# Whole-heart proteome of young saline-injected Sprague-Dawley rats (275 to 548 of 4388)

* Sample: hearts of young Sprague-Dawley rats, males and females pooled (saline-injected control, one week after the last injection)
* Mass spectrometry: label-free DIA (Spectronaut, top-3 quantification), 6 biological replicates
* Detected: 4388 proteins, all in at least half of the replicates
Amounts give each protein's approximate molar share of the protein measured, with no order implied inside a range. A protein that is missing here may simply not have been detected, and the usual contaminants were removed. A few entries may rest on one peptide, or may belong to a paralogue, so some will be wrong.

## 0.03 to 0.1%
Acot13 (Acyl-CoA thioesterase 13); Adss1 (Adenylosuccinate synthetase isozyme 1); Aldh9a1 (4-trimethylaminobutyraldehyde dehydrogenase); Anxa2 (Annexin A2); Anxa3 (Annexin A3); Apoa1 (Apolipoprotein A-I); Apoo (MICOS complex subunit); Atp1b1 (Sodium/potassium-transporting ATPase subunit beta-1); Atp5me (ATP synthase F(0) complex subunit e, mitochondrial); Bag3 (BAG family molecular chaperone regulator 3); Bcat2 (Branched-chain-amino-acid aminotransferase, mitochondrial); Capzb (F-actin-capping protein subunit beta); Ces1c (Carboxylesterase 1C); Cfl2 (Cofilin 2); Cltc (Clathrin heavy chain); Cox6a1 (Cytochrome c oxidase subunit 6A1, mitochondrial); Cpt1b (Carnitine O-palmitoyltransferase 1, muscle isoform); Crat (Carnitine O-acetyltransferase); Cyp2d4 (Cytochrome P450 2D4).
Ddt (D-dopachrome decarboxylase); Dpysl2 (Dihydropyrimidinase-related protein 2); Dstn (Destrin); Eci2 (Enoyl-CoA delta isomerase 2); Ehd1 (EH domain-containing protein 1); Ehd2 (EH domain-containing protein 2); Endog; Fabp5 (Fatty acid-binding protein 5); Fbln5 (Fibulin-5); Fgb (Fibrinogen beta chain); Flnc (Filamin-C); Fndc3a (Fibronectin type III domain containing 3a); Gda (Guanine deaminase); Glud1 (Glutamate dehydrogenase 1, mitochondrial); Gulo (L-gulonolactone oxidase); Hbe2 (Epsilon 2 globin); Hint1 (Adenosine 5'-monophosphoramidase HINT1); Hsdl2 (Hydroxysteroid dehydrogenase-like protein 2); Hsp90b1 (Heat shock protein 90 beta family member 1).
Hspg2 (Heparan sulfate proteoglycan 2); Igkc; Immt (MICOS complex subunit MIC60); Lama2 (Laminin subunit alpha 2); Lamc1 (Laminin subunit gamma-1); Mapk3 (Mitogen-activated protein kinase 3); Myl12b; Mylk3 (Myosin light chain kinase 3); Ndufa6 (NADH dehydrogenase [ubiquinone] 1 alpha subcomplex subunit 6); Ndufb3; Ndufs2 (NADH dehydrogenase [ubiquinone] iron-sulfur protein 2, mitochondrial); Nebl (Nebulette); Numa1 (Nuclear mitotic apparatus protein 1); Obscn (Obscurin, cytoskeletal calmodulin and titin-interacting RhoGEF); P08932 (T-kininogen 2); Park7 (Parkinson disease protein 7 homolog); Pcca (Propionyl-CoA carboxylase alpha chain, mitochondrial); Pccb (Propionyl-CoA carboxylase beta chain, mitochondrial); Pdia3.
Pdk1 ([Pyruvate dehydrogenase (acetyl-transferring)] kinase isozyme 1, mitochondrial); Pdp1 ([Pyruvate dehydrogenase [acetyl-transferring]]-phosphatase 1, mitochondrial); Pfn1 (Profilin-1); Pgk2 (Phosphoglycerate kinase); Pgm1; Plin4 (Perilipin 4); Pln (Phospholamban); Prkar1a (cAMP-dependent protein kinase type I-alpha regulatory subunit); Pygb (Alpha-1,4 glucan phosphorylase); Q63580 (Titin); Q9JJ49 (Titin); Ran (GTP-binding nuclear protein Ran); Rbm25l1; Rnaseh2a (Ribonuclease H2 subunit A); Rps3 (Small ribosomal subunit protein uS3); Serpina3l (Serpin family A member 3N); Slc25a12 (Electrogenic aspartate/glutamate antiporter SLC25A12, mitochondrial); Smpx (Small muscular protein); Sorbs2 (Sorbin and SH3 domain containing 2).
Sptan1 (Spectrin alpha chain, non-erythrocytic 1); Sptbn1; Suclg2 (Succinate--CoA ligase [GDP-forming] subunit beta, mitochondrial); Tagln (Transgelin); Tgm2 (Protein-glutamine gamma-glutamyltransferase 2); Timm8a1; Tmod2 (Tropomodulin-2); Ube2n (Ubiquitin-conjugating enzyme E2 N); Uqcrh (Cytochrome b-c1 complex subunit 6, mitochondrial); Wdr1 (WD repeat-containing protein 1); Ywhae (14-3-3 protein epsilon); Ywhag (14-3-3 protein gamma).

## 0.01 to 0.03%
Abcb9 (ABC-type oligopeptide transporter ABCB9); Ablim1 (Actin-binding LIM protein 1); Acad9 (Complex I assembly factor ACAD9, mitochondrial); Acp1 (Low molecular weight phosphotyrosine protein phosphatase); Acsl6 (Long-chain-fatty-acid--CoA ligase 6); Adprhl1 (Inactive ADP-ribosyltransferase ARH2); Agl (Glycogen debranching enzyme); Aifm1 (Apoptosis-inducing factor 1, mitochondrial); Akr1c8 (Aldo-keto reductase family 1, member C15); Aldh4a1 (Multifunctional fusion protein); Aldh5a1 (Succinate-semialdehyde dehydrogenase); Ambp (Protein AMBP); Anxa11 (Annexin); Apoa4 (Apolipoprotein A-IV); Aprt (Adenine phosphoribosyltransferase); Arf1 (ADP-ribosylation factor 1); Arf3; Arhgdia (Rho GDP-dissociation inhibitor 1); Asph; Atp1a1 (Sodium/potassium-transporting ATPase subunit alpha-1); Atp5mk (ATP synthase F(0) complex subunit k, mitochondrial); Atp5mpl (ATP synthase subunit ATP5MPL, mitochondrial).
ATP8; Bag3; Bgn (Biglycan); Blvrb; C1qbp (Complement component 1 Q subcomponent-binding protein, mitochondrial); Capza1 (F-actin-capping protein subunit alpha-1); Cat (Catalase); Cav1 (Caveolin); Cavin2 (Caveolae-associated protein 2); Cct3 (T-complex protein 1 subunit gamma); Cct8 (T-complex protein 1 subunit theta); Cenpf (Centromere protein F); Ces1f (Liver carboxylesterase 1F); Cfl1 (Cofilin-1); Chchd2l3 (Coiled-coil-helix-coiled-coil-helix domain containing protein 2-like 3); Chchd3 (Coiled-coil-helix-coiled-coil-helix domain containing 3); Cisd1 (CDGSH iron-sulfur domain-containing protein 1); Col15a1 (Collagen type XV alpha 1 chain); Col6a2 (Collagen type VI alpha 2 chain); Coq10a (Coenzyme Q-binding protein COQ10 homolog B, mitochondrial); Coq9 (Ubiquinone biosynthesis protein COQ9, mitochondrial); Cox7a2l (Cytochrome c oxidase subunit 7A2-like, mitochondrial).
Crp (C-reactive protein); Cstb (Cystatin-B); Ctnna1 (Catenin alpha-1); Ctsd (Cathepsin D); Ctsd; Dbi (Acyl-CoA-binding protein); Dbt (Dihydrolipoamide acetyltransferase component of pyruvate dehydrogenase complex); Ddah1 (N(G),N(G)-dimethylarginine dimethylaminohydrolase 1); Ddx39b (Spliceosome RNA helicase Ddx39b); Diaph1 (Protein diaphanous homolog 1); Dmd (Dystrophin); Dnm1l (Dynamin-1-like protein); Dnpep (Aspartyl aminopeptidase); Dsp (Desmoplakin); Eef1g (Elongation factor 1-gamma); Ehd4 (EH-domain containing 4); Eif4a2 (Eukaryotic initiation factor 4A-II); Eif5a (Eukaryotic translation initiation factor 5A-1); Eno2 (Gamma-enolase); Esd (S-formylglutathione hydrolase); Fga (Fibrinogen alpha chain); Fgg (Fibrinogen gamma chain).
Flna; Fxyd1 (FXYD domain-containing ion transport regulator); Gc; Gcdh (Glutaryl-CoA dehydrogenase, mitochondrial); Gdi1 (Rab GDP dissociation inhibitor alpha); Gdi2 (Rab GDP dissociation inhibitor beta); Gmpr (GMP reductase); Gpd1l (Glycerol-3-phosphate dehydrogenase [NAD(+)]); Grb2 (Growth factor receptor-bound protein 2); Gsta4 (Glutathione S-transferase alpha-4); Gsto1 (Glutathione S-transferase omega); Gstp1 (Glutathione S-transferase); Gyg1 (Glycogenin-1); H2az1 (Histone H2A); Hfm1 (DNA 3'-5' helicase); Hibadh (3-hydroxyisobutyrate dehydrogenase, mitochondrial); Hint2 (Histidine triad nucleotide binding protein 2); Hist1h2bq; Hk1 (Hexokinase-1); Hnrnpa1 (Heterogeneous nuclear ribonucleoprotein A1); Hnrnpa3 (Heterogeneous nuclear ribonucleoprotein A3); Hnrnpc (Heterogeneous nuclear ribonucleoproteins C1/C2-like).
Hnrnpu (Heterogeneous nuclear ribonucleoprotein U); Hrg (Histidine-rich glycoprotein); Hspa5 (Endoplasmic reticulum chaperone BiP); Hspb2 (Heat shock protein beta-2); Hspb7 (Heat shock protein beta-7); Hspb8 (Heat shock protein beta-8); Idh3B (Isocitrate dehydrogenase [NAD] subunit beta, mitochondrial); Idh3g (Isocitrate dehydrogenase [NAD] subunit, mitochondrial); Ilk (Scaffold protein ILK); Itih3 (Inter-alpha-trypsin inhibitor heavy chain H3); Itih4 (Inter-alpha-trypsin inhibitor heavy chain 4); Jup (Junction plakoglobin); Kng2 (Kininogen 1); Lmnb1 (Lamin-B1); LOC108352348 (Glyceraldehyde-3-phosphate dehydrogenase); Macrod1 (Mono-ADP ribosylhydrolase 1); Map1 (T-kininogen 1); Map4 (Microtubule-associated protein); Mccc1 (Methylcrotonoyl-CoA carboxylase subunit alpha, mitochondrial); Me3 (Malic enzyme); Mlip (Muscular LMNA-interacting protein); Mpc2 (Mitochondrial pyruvate carrier 2).
Myadm (Myadm protein); Myh11 (Myosin-10); Mypn (Myopalladin); Ndufa1; Ndufa7 (NADH dehydrogenase [ubiquinone] 1 alpha subcomplex subunit 7); Ndufab1 (Acyl carrier protein); Ndufb5 (NADH dehydrogenase [ubiquinone] 1 beta subcomplex subunit 5, mitochondrial); Ndufs6 (NADH dehydrogenase [ubiquinone] iron-sulfur protein 6, mitochondrial); Nid1 (Nidogen 1); Nqo2 (Ribosyldihydronicotinamide dehydrogenase [quinone]); Ogn (Mimecan); P01836 (Ig kappa chain C region, A allele); Pabpc4 (Polyadenylate-binding protein); Pcmt1 (Protein-L-isoaspartate(D-aspartate) O-methyltransferase); Pdia3 (Protein disulfide-isomerase A3); Pdk1; Pdk2 ([Pyruvate dehydrogenase (acetyl-transferring)] kinase isozyme 2, mitochondrial); Pdk4 (Protein-serine/threonine kinase); Pdlim1 (PDZ and LIM domain protein 1); Pfkm (ATP-dependent 6-phosphofructokinase); Pgm1 (Phosphoglucomutase-1); Pkp2 (Plakophilin-2).
Plec (Plectin); Pnp (Purine nucleoside phosphorylase); Ppp1ca (Serine/threonine-protein phosphatase PP1-alpha catalytic subunit); Ppp2cal1 (Serine/threonine-protein phosphatase); Ppp2r1a (Protein phosphatase 2 scaffold subunit A alpha); Prelp (Prolargin); Psap (Prosaposin); Psma6 (Proteasome subunit alpha type-6); Psmd4; Psme1 (Proteasome activator complex subunit 1); Ptgis (Prostacyclin synthase); Ptgr2 (Prostaglandin reductase 2); Q63080 (P-type Ca(2+) transporter); Q7TN00 (Cardiac titin N2BA isoform); Rbl2 (Retinoblastoma-like protein 2); Rmdn1 (Regulator of microtubule dynamics protein 1); Rpl12 (Large ribosomal subunit protein uL11); Rpl13 (Large ribosomal subunit protein eL13); Rps13 (Small ribosomal subunit protein uS15); Rps13l1 (Small ribosomal subunit protein uS15); Rps15a (Small ribosomal subunit protein uS8); Rps18.
Rps28 (Small ribosomal subunit protein eS28); Rps7 (Small ribosomal subunit protein eS7); Rps9 (Small ribosomal subunit protein uS4); Rpsa (Small ribosomal subunit protein uS2); Samm50 (Sorting and assembly machinery component 50 homolog); Scp2 (Sterol carrier protein 2); Serpinc1 (Antithrombin-III); Serping1 (Plasma protease C1 inhibitor); Slc25a31; Slc4a1 (Band 3 anion transport protein); Smarce1 (SWI/SNF related, matrix associated, actin dependent regulator of chromatin, subfamily e, member 1); Smyd1 ([histone H3]-lysine(4) N-trimethyltransferase); Sntb1 (Beta-1-syntrophin); Sorbs1 (Sorbin and SH3 domain containing 1); Srp14 (Signal recognition particle 14 kDa protein); Synpo (Synaptopodin); Tagln2 (Transgelin-2); Tagln3 (Transgelin-3); Timm13 (Mitochondrial import inner membrane translocase subunit Tim13); Tln1 (Talin 1); Tmem35a (Novel acetylcholine receptor chaperone); Tmod1.
Tns1 (Tensin 1); Tpm4 (Tropomyosin alpha-4 chain); Tubb5 (Tubulin beta-5 chain); Ube2v1 (Ubiquitin conjugating enzyme E2 V1); Ugp2 (UTP--glucose-1-phosphate uridylyltransferase); Uqcr10; Usp5 (Ubiquitin carboxyl-terminal hydrolase); Vdac2 (Non-selective voltage-gated ion channel VDAC2); Zbed5 (Zinc finger BED-type containing 5); Zyx (Zyxin).